== Slc22a2 Solute carrier family 22 member 2, Rattus norvegicus [Q9R0W2] ==

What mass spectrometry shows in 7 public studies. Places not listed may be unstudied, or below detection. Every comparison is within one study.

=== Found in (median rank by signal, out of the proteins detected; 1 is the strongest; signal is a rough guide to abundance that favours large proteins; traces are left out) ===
  glomerulus  #840 of 6200 (1 study)
  urine  #510 of 1900 (1 study)
  kidney tubules  #960 of 5900 (1 study)
  kidney  #1100 of 4000 (6 studies, 820 to 1500)

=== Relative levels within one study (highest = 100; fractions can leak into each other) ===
  kidney 100

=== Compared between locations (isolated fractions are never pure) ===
  Rattus norvegicus | kidney vs lung | quantified only in kidney (n=8, technical repeats)
  Rattus norvegicus | kidney vs liver | quantified only in kidney (n=3)
  Rattus norvegicus | lung vs kidney | quantified only in kidney (n=4)